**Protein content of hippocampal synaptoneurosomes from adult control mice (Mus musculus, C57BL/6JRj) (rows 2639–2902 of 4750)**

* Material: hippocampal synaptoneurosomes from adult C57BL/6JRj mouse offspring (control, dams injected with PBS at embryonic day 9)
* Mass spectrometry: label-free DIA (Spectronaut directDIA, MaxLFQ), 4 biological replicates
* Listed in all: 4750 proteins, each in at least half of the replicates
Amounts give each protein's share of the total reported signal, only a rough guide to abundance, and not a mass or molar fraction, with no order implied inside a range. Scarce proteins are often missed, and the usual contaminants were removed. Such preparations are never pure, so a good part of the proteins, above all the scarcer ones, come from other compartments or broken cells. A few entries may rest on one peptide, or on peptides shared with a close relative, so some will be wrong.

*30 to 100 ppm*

| gene | protein name | annotated in |
| --- | --- | --- |
| Ablim3 | Actin-binding LIM protein 3 | cytoplasm |
| Acox1 | Peroxisomal acyl-coenzyme A oxidase 1 | peroxisome |
| Actr10 | Actin-related protein 10 | cytoplasm and cytoskeleton |
| Acvr1b | Activin receptor type-1B | cell membrane |
| Adcy3 | Adenylate cyclase type 3 | cell membrane and cell projection |
| Adgrg1 | Adhesion G-protein coupled receptor G1 | cell membrane and secreted |
| Adgrl2 | Adhesion G protein-coupled receptor L2 | postsynaptic cell membrane |
| Ago2 | Protein argonaute-2 | cytoplasm and p-body |
| Agpat4 | 1-acyl-sn-glycerol-3-phosphate acyltransferase delta | endoplasmic reticulum |
| Ahcy | Adenosylhomocysteinase | cytoplasm and melanosome |
| Ahi1 | Jouberin | cytoplasm and cytoskeleton |
| Aip | AH receptor-interacting protein | cytoplasm |
| Amigo1 | Amphoterin-induced protein 1 | cell membrane and perikaryon |
| Ano8 | Anoctamin-8 | cell membrane |
| Api5 | Apoptosis inhibitor 5 | nucleus and cytoplasm |
| Arhgef7 | Rho guanine nucleotide exchange factor 7 | cell junction and focal adhesion |
| Atg2b | Autophagy-related protein 2 homolog B | preautophagosomal structure membrane and lipid droplet |
| Atg3 | Ubiquitin-like-conjugating enzyme ATG3 | cytoplasm |
| Atp4a | Potassium-transporting ATPase alpha chain 1 | apical cell membrane |
| Bax | Apoptosis regulator BAX | mitochondrion and cytoplasm |
| Bltp1 | Bridge-like lipid transfer protein family member 1 | cell membrane and endoplasmic reticulum |
| Bnip3 | BCL2/adenovirus E1B 19 kDa protein-interacting protein 3 | mitochondrion |
| Borcs5 | BLOC-1-related complex subunit 5 | lysosome |
| Bpnt2 | Golgi-resident adenosine 3',5'-bisphosphate 3'-phosphatase | Golgi |
| Btbd8 | BTB/POZ domain-containing protein 8 | cell projection and axon |
| Ca11 | Carbonic anhydrase-related protein 11 | secreted |
| Cables2 | CDK5 and ABL1 enzyme substrate 2 |  |
| Camkk1 | Calcium/calmodulin-dependent protein kinase kinase 1 | cytoplasm and nucleus |
| Carmil2 | Capping protein, Arp2/3 and myosin-I linker protein 2 | cytoplasm and cytoskeleton |
| Cbln4 | Cerebellin-4 | secreted and synapse |
| Cbr3 | Carbonyl reductase [NADPH] 3 | cytoplasm |
| Cbr4 | 3-oxoacyl-[acyl-carrier-protein] reductase | mitochondrion |
| Ccdc124 | Coiled-coil domain-containing protein 124 | cytoplasm and cytoskeleton |
| Cd38 | ADP-ribosyl cyclase/cyclic ADP-ribose hydrolase 1 | membrane |
| Cds1 | Phosphatidate cytidylyltransferase 1 | endoplasmic reticulum |
| Cenpv | Centromere protein V | chromosome and centromere |
| Chdh | Choline dehydrogenase, mitochondrial | mitochondrion |
| Chid1 | Chitinase domain-containing protein 1 | secreted and lysosome |
| Chmp1a | Charged multivesicular body protein 1a | cytoplasm and endosome membrane |
| Clint1 | Clathrin interactor 1 | cytoplasm and perinuclear region |
| Clip3 | CAP-Gly domain-containing linker protein 3 | cell membrane and cytoplasm |
| Cnot1 | CCR4-NOT transcription complex subunit 1 | cytoplasm and p-body |
| Cnot2 | CCR4-NOT transcription complex subunit 2 | cytoplasm and nucleus |
| Coasy | Bifunctional coenzyme A synthase | cytoplasm and mitochondrion |
| Cope | Coatomer subunit epsilon | cytoplasm and Golgi |
| Cops4 | COP9 signalosome complex subunit 4 | cytoplasm and nucleus |
| Coq6 | Ubiquinone biosynthesis monooxygenase COQ6, mitochondrial | mitochondrion and Golgi |
| Cpt2 | Carnitine O-palmitoyltransferase 2, mitochondrial | mitochondrion |
| Cul3 | Cullin-3 | nucleus and Golgi |
| Cx3cl1 | Fractalkine | cell membrane and secreted |
| Dapk3 | Death-associated protein kinase 3 | nucleus and pml body |
| Ddhd2 | Triacylglycerol hydrolase DDHD2 | cytoplasm and cytosol |
| Dgkb | Diacylglycerol kinase beta | postsynaptic cell membrane and cell membrane |
| Diaph1 | Protein diaphanous homolog 1 | cell membrane and cell projection |
| Dlc1 | Rho GTPase-activating protein 7 | cytoplasm and cell junction |
| Dtd1 | D-aminoacyl-tRNA deacylase 1 | nucleus and cytoplasm |
| Dtymk | Thymidylate kinase |  |
| Dzank1 | Double zinc ribbon and ankyrin repeat-containing protein 1 | cytoplasm and cytoskeleton |
| Ech1 | Delta(3,5)-Delta(2,4)-dienoyl-CoA isomerase, mitochondrial | mitochondrion and peroxisome |
| Ehd1 | EH domain-containing protein 1 | recycling endosome membrane and early endosome membrane |
| Eif3f | Eukaryotic translation initiation factor 3 subunit F | cytoplasm |
| Eif3g | Eukaryotic translation initiation factor 3 subunit G | cytoplasm and nucleus |
| Eif3h | Eukaryotic translation initiation factor 3 subunit H | cytoplasm |
| Eif3j1 | Eukaryotic translation initiation factor 3 subunit J-A | cytoplasm |
| Endog | Endonuclease G, mitochondrial | mitochondrion |
| Entpd1 | Ectonucleoside triphosphate diphosphohydrolase 1 | membrane and caveola |
| Ephb1 | Ephrin type-B receptor 1 | cell membrane and early endosome membrane |
| Ephb3 | Ephrin type-B receptor 3 | cell membrane and cell projection |
| Erc1 | ELKS/Rab6-interacting/CAST family member 1 | cytoplasm and cytoskeleton |
| Fah | Fumarylacetoacetase |  |
| Fam241b | Protein FAM241B | membrane |
| Flad1 | FAD synthase | cytoplasm |
| Fry | Protein furry homolog | cytoplasm and cytoskeleton |
| Fundc2 | FUN14 domain-containing protein 2 | mitochondrion and nucleus |
| Gabra2 | Gamma-aminobutyric acid receptor subunit alpha-2 | postsynaptic cell membrane and cell membrane |
| Gabra3 | Gamma-aminobutyric acid receptor subunit alpha-3 | postsynaptic cell membrane and cell membrane |
| Gas8 | Dynein regulatory complex subunit 4 | cytoplasm and cytoskeleton |
| Gatd1 | Glutamine amidotransferase-like class 1 domain-containing protein 1 | secreted and early endosome |
| Gjb6 | Gap junction beta-6 protein | cell membrane and cell junction |
| Gmps | GMP synthase [glutamine-hydrolyzing] | cytoplasm and cytosol |
| Gna12 | Guanine nucleotide-binding protein subunit alpha-12 | cell membrane and lateral cell membrane |
| Gnal | Guanine nucleotide-binding protein G(olf) subunit alpha | cell membrane |
| Golga2 | Golgin subfamily A member 2 | Golgi and endoplasmic reticulum |
| Gpc5 | Glypican-5 | cell membrane and secreted |
| Grk6 | G protein-coupled receptor kinase 6 | membrane |
| Gtf2i | General transcription factor II-I | cytoplasm and nucleus |
| H1-0 | Histone H1.0 | nucleus and chromosome |
| Hapln3 | Hyaluronan and proteoglycan link protein 3 | secreted and extracellular space |
| Hebp1 | Heme-binding protein 1 | cytoplasm |
| Hid1 | Protein HID1 | cytoplasm and Golgi |
| Higd1a | HIG1 domain family member 1A, mitochondrial | mitochondrion |
| Huwe1 | E3 ubiquitin-protein ligase HUWE1 | cytoplasm and nucleus |
| Iars1 | Isoleucine--tRNA ligase, cytoplasmic | cytoplasm and cytosol |
| Ier3ip1 | Immediate early response 3-interacting protein 1 | endoplasmic reticulum |
| Ift57 | Intraflagellar transport protein 57 homolog | cell projection and cilium |
| Impact | Protein IMPACT | cytoplasm |
| Irgm1 | Immunity-related GTPase family M protein 1 | Golgi and cell membrane |
| Jph1 | Junctophilin-1 | cell membrane and endoplasmic reticulum |
| Jph3 | Junctophilin-3 | cell membrane and endoplasmic reticulum |
| Kcna6 | Potassium voltage-gated channel subfamily A member 6 | cell membrane |
| Klc1 | Kinesin light chain 1 | cell projection and growth cone |
| Lamtor3 | Ragulator complex protein LAMTOR3 | late endosome membrane |
| Ldah | Lipid droplet-associated hydrolase | lipid droplet and endoplasmic reticulum |
| Lpcat4 | Lysophospholipid acyltransferase LPCAT4 | endoplasmic reticulum |
| Lrfn3 | Leucine-rich repeat and fibronectin type-III domain-containing protein 3 | cell membrane and cell projection |
| Magi1 | Membrane-associated guanylate kinase, WW and PDZ domain-containing protein 1 | cytoplasm and cell membrane |
| Man1a2 | Mannosyl-oligosaccharide 1,2-alpha-mannosidase IB | Golgi |
| Mars2 | Methionine--tRNA ligase, mitochondrial | mitochondrion |
| Mdp1 | Magnesium-dependent phosphatase 1 |  |
| Metap2 | Methionine aminopeptidase 2 | cytoplasm |
| Mfsd4a | Major facilitator superfamily domain-containing protein 4A | membrane |
| Mgst1 | Microsomal glutathione S-transferase 1 | endoplasmic reticulum and mitochondrion |
| Mindy1 | Ubiquitin carboxyl-terminal hydrolase MINDY-1 |  |
| Mpc2 | Mitochondrial pyruvate carrier 2 | mitochondrion |
| Mpdu1 | Mannose-P-dolichol utilization defect 1 protein | membrane |
| Mrpl13 | Large ribosomal subunit protein uL13m | mitochondrion |
| Mrpl2 | Large ribosomal subunit protein uL2m | mitochondrion |
| Mrpl49 | Large ribosomal subunit protein mL49 | mitochondrion |
| Mrps10 | Small ribosomal subunit protein uS10m | mitochondrion |
| Mrps31 | Small ribosomal subunit protein mS31 | mitochondrion |
| Mrps35 | Small ribosomal subunit protein mS35 | mitochondrion |
| Msi2 | RNA-binding protein Musashi homolog 2 | cytoplasm |
| Mtor | Serine/threonine-protein kinase mTOR | lysosome and endoplasmic reticulum |
| Naa15 | N-alpha-acetyltransferase 15, NatA auxiliary subunit | cytoplasm and nucleus |
| Naca | Nascent polypeptide-associated complex subunit alpha, muscle-specific form | cytoplasm and nucleus |
| Naga | Alpha-N-acetylgalactosaminidase | lysosome |
| Nln | Neurolysin, mitochondrial | mitochondrion and cytoplasm |
| Npc1 | NPC intracellular cholesterol transporter 1 | late endosome membrane and lysosome |
| Nucks1 | Nuclear ubiquitous casein and cyclin-dependent kinase substrate 1 | nucleus and chromosome |
| Ocrl | Inositol polyphosphate 5-phosphatase OCRL | cytoplasmic vesicle and phagosome membrane |
| Osbp | Oxysterol-binding protein 1 | cytoplasm and cytosol |
| Panx2 | Pannexin-2 | cell membrane and Golgi |
| Pcyox1l | Prenylcysteine oxidase 1-like | secreted |
| Pdxk | Pyridoxal kinase | cytoplasm and cytosol |
| Pigs | GPI-anchor transamidase component PIGS | endoplasmic reticulum |
| Pitrm1 | Presequence protease, mitochondrial | mitochondrion |
| Plaa | Phospholipase A-2-activating protein | nucleus and cytoplasm |
| Plcl1 | Inactive phospholipase C-like protein 1 | cytoplasm |
| Poldip2 | Polymerase delta-interacting protein 2 | mitochondrion and nucleus |
| Pomgnt2 | Protein O-linked-mannose beta-1,4-N-acetylglucosaminyltransferase 2 | endoplasmic reticulum |
| Ppp1ca | Serine/threonine-protein phosphatase PP1-alpha catalytic subunit | cytoplasm and nucleus |
| Ppp1r3f | Protein phosphatase 1 regulatory subunit 3F | membrane |
| Prrc2a | Protein PRRC2A | cytoplasm and nucleus |
| Psmb7 | Proteasome subunit beta type-7 | cytoplasm and nucleus |
| Psmd1 | 26S proteasome non-ATPase regulatory subunit 1 |  |
| Psmd14 | 26S proteasome non-ATPase regulatory subunit 14 |  |
| Psme1 | Proteasome activator complex subunit 1 |  |
| Pspc1 | Paraspeckle component 1 | nucleus and nucleolus |
| Ptp4a1 | Protein tyrosine phosphatase type IVA 1 | cell membrane and early endosome |
| Ptpre | Receptor-type tyrosine-protein phosphatase epsilon | cell membrane and cytoplasm |
| Ptprn | Receptor-type tyrosine-protein phosphatase-like N | membrane and cytoplasmic vesicle |
| Qars1 | Glutamine--tRNA ligase | cytoplasm and cytosol |
| Rgs12 | Regulator of G-protein signaling 12 | nucleus and cytoplasm |
| Rnf185 | E3 ubiquitin-protein ligase RNF185 | mitochondrion and endoplasmic reticulum |
| Rnpep | Aminopeptidase B | secreted |
| Rpl38 | Large ribosomal subunit protein eL38 | cytoplasm |
| Rptor | Regulatory-associated protein of mTOR | cytoplasm and lysosome |
| Rundc3a | RUN domain-containing protein 3A |  |
| Sars2 | Serine--tRNA ligase, mitochondrial | mitochondrion |
| Scg3 | Secretogranin-3 | cytoplasmic vesicle and secretory vesicle |
| Scg5 | Neuroendocrine protein 7B2 | secreted |
| Scn4b | Sodium channel regulatory subunit beta-4 | cell membrane |
| Sdhd | Succinate dehydrogenase [ubiquinone] cytochrome b small subunit, mitochondrial | mitochondrion |
| Sdr39u1 | Epimerase family protein SDR39U1 |  |
| Sec11a | Signal peptidase complex catalytic subunit SEC11A | endoplasmic reticulum |
| Serac1 | Protein SERAC1 | mitochondrion and endoplasmic reticulum |
| Slc20a1 | Sodium-dependent phosphate transporter 1 | cell membrane |
| Slc25a44 | Solute carrier family 25 member 44 | mitochondrion |
| Slc4a7 | Sodium bicarbonate cotransporter 3 | basolateral cell membrane and apical cell membrane |
| Slc6a7 | Sodium-dependent proline transporter | synaptic cell membrane |
| Slc7a11 | Cystine/glutamate transporter | cell membrane and cell projection |
| Slc7a8 | Large neutral amino acids transporter small subunit 2 | cell membrane and basolateral cell membrane |
| Slitrk1 | SLIT and NTRK-like protein 1 | membrane and secreted |
| Snx6 | Sorting nexin-6 | early endosome membrane and cytoplasmic vesicle |
| Spryd4 | SPRY domain-containing protein 4 |  |
| Srp54 | Signal recognition particle subunit SRP54 | nucleus and cytoplasm |
| Srprb | Signal recognition particle receptor subunit beta | endoplasmic reticulum |
| Stam | Signal transducing adapter molecule 1 | cytoplasm and early endosome membrane |
| Sybu | Syntabulin | Golgi |
| Syt13 | Synaptotagmin-13 | cytoplasmic vesicle membrane |
| Tacc1 | Transforming acidic coiled-coil-containing protein 1 | cytoplasm and nucleus |
| Tanc1 | Protein TANC1 | postsynaptic density |
| Tbrg4 | FAST kinase domain-containing protein 4 | mitochondrion |
| Tmem231 | Transmembrane protein 231 | cell projection and cilium membrane |
| Tmem258 | Dolichyl-diphosphooligosaccharide--protein glycosyltransferase subunit TMEM258 | membrane and endoplasmic reticulum |
| Tomm34 | Mitochondrial import receptor subunit TOM34 | cytoplasm and mitochondrion |
| Tpd52l2 | Tumor protein D54 |  |
| Tppp3 | Tubulin polymerization-promoting protein family member 3 | cytoplasm and cytoskeleton |
| Traf3 | TNF receptor-associated factor 3 | cytoplasm and endosome |
| Trhde | Thyrotropin-releasing hormone-degrading ectoenzyme | membrane |
| Tsr2 | Pre-rRNA-processing protein TSR2 homolog |  |
| Ube2d2 | Ubiquitin-conjugating enzyme E2 D2 |  |
| Ube4a | Ubiquitin conjugation factor E4 A | cytoplasm |
| Ubqln1 | Ubiquilin-1 | nucleus and cytoplasm |
| Ufm1 | Ubiquitin-fold modifier 1 | nucleus and cytoplasm |
| Unc5a | Netrin receptor UNC5A | cell membrane and membrane raft |
| Unc5c | Netrin receptor UNC5C | cell membrane and cell surface |
| Uvrag | UV radiation resistance-associated protein | late endosome and lysosome |
| Vamp4 | Vesicle-associated membrane protein 4 | Golgi |
| Vamp7 | Vesicle-associated membrane protein 7 | cytoplasmic vesicle and secretory vesicle membrane |
| Vcpip1 | Deubiquitinating protein VCPIP1 | nucleus and cytoplasm |
| Vps26a | Vacuolar protein sorting-associated protein 26A | cytoplasm and endosome membrane |
| Vps51 | Vacuolar protein sorting-associated protein 51 homolog | Golgi and recycling endosome |
| Wdr20 | WD repeat-containing protein 20 | cytoplasm and nucleus |
| Xpo1 | Exportin-1 | cytoplasm and nucleus |
| Zdhhc23 | Palmitoyltransferase ZDHHC23 | Golgi |

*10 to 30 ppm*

| gene | name | annotated in |
| --- | --- | --- |
| Abca9 | ATP-binding cassette sub-family A member 9 | membrane |
| Abcd2 | ATP-binding cassette sub-family D member 2 | peroxisome |
| Acads | Short-chain specific acyl-CoA dehydrogenase, mitochondrial | mitochondrion |
| Acat2 | Acetyl-CoA acetyltransferase, cytosolic | cytoplasm and cytosol |
| Ache | Acetylcholinesterase | synapse and secreted |
| Adck5 | Uncharacterized aarF domain-containing protein kinase 5 | membrane |
| Adora1 | Adenosine receptor A1 | cell membrane |
| Akr7a2 | Aflatoxin B1 aldehyde reductase member 2 | mitochondrion and Golgi |
| Aqp1 | Aquaporin-1 | cell membrane |
| Arfip1 | Arfaptin-1 | Golgi |
| Arhgap31 | Rho GTPase-activating protein 31 | cell projection and lamellipodium |
| Arhgef6 | Rho guanine nucleotide exchange factor 6 | cell projection and lamellipodium |
| Cdk17 | Cyclin-dependent kinase 17 |  |
| Chpt1 | Cholinephosphotransferase 1 | Golgi |
| Chrm1 | Muscarinic acetylcholine receptor M1 | cell membrane and postsynaptic cell membrane |
| Coro7 | Coronin-7 | Golgi and cytoplasmic vesicle |
| Ddn | Dendrin | cell projection and dendritic spine membrane |
| Dnajc10 | DnaJ homolog subfamily C member 10 | endoplasmic reticulum |
| Drg1 | Developmentally-regulated GTP-binding protein 1 | nucleus and cytoplasm |
| Eci2 | Enoyl-CoA delta isomerase 2 | mitochondrion and peroxisome |
| Exoc7 | Exocyst complex component 7 | cytoplasm and cytosol |
| Fabp5 | Fatty acid-binding protein 5 | cytoplasm and nucleus |
| Fam81a | Protein FAM81A | postsynaptic density and cytoplasm |
| Flii | Protein flightless-1 homolog | nucleus and cytoplasm |
| Golga7 | Golgin subfamily A member 7 | Golgi |
| Hpcal1 | Hippocalcin-like protein 1 | membrane |
| Hpcal4 | Hippocalcin-like protein 4 |  |
| Insr | Insulin receptor | cell membrane and recycling endosome membrane |
| Itfg1 | T-cell immunomodulatory protein | secreted and membrane |
| Itgam | Integrin alpha-M | cell membrane and membrane raft |
| Kyat3 | Kynurenine--oxoglutarate transaminase 3 |  |
| Lmna | Prelamin-A/C | nucleus and nucleoplasm |
| Lrfn5 | Leucine-rich repeat and fibronectin type-III domain-containing protein 5 | membrane |
| Lrrc8b | Volume-regulated anion channel subunit LRRC8B | cell membrane and endoplasmic reticulum |
| Lrrtm2 | Leucine-rich repeat transmembrane neuronal protein 2 | cell membrane and postsynaptic cell membrane |
| Mlycd | Malonyl-CoA decarboxylase, mitochondrial | cytoplasm and mitochondrion |
| Mob4 | MOB-like protein phocein | cytoplasm and perinuclear region |
| Mrps17 | Small ribosomal subunit protein uS17m | mitochondrion |
| Mrps21 | Small ribosomal subunit protein bS21m | mitochondrion |
| Mrps28 | Small ribosomal subunit protein bS1m | mitochondrion |
| Mtif2 | Translation initiation factor IF-2, mitochondrial | mitochondrion |
| Nat8l | N-acetylaspartate synthetase | cytoplasm and microsome membrane |
| Nav1 | Neuron navigator 1 | cytoplasm and cytoskeleton |
| Ndufaf1 | Complex I intermediate-associated protein 30, mitochondrial | mitochondrion |
| Nop16 | Nucleolar protein 16 | nucleus and nucleolus |
| Plcg1 | 1-phosphatidylinositol 4,5-bisphosphate phosphodiesterase gamma-1 | cell projection and lamellipodium |
| Plpp6 | Polyisoprenoid diphosphate/phosphate phosphohydrolase PLPP6 | endoplasmic reticulum and nucleus |
| Pltp | Phospholipid transfer protein | secreted and nucleus |
| Psip1 | PC4 and SFRS1-interacting protein | nucleus |
| Ptpn23 | Tyrosine-protein phosphatase non-receptor type 23 | nucleus and cytoplasm |
| Rabep1 | Rab GTPase-binding effector protein 1 | cytoplasm and early endosome |
| Rac3 | Ras-related C3 botulinum toxin substrate 3 | cytoplasm and endomembrane system |
| Rad23b | UV excision repair protein RAD23 homolog B | nucleus and cytoplasm |
| Reps1 | RalBP1-associated Eps domain-containing protein 1 | membrane and clathrin-coated pit |
| Selenoi | Ethanolaminephosphotransferase 1 | endoplasmic reticulum |
| Tpm4 | Tropomyosin alpha-4 chain | cytoplasm and cytoskeleton |
| Tsc22d1 | TSC22 domain family protein 1 | cytoplasm and nucleus |
| Ube2z | Ubiquitin-conjugating enzyme E2 Z | cytoplasm and nucleus |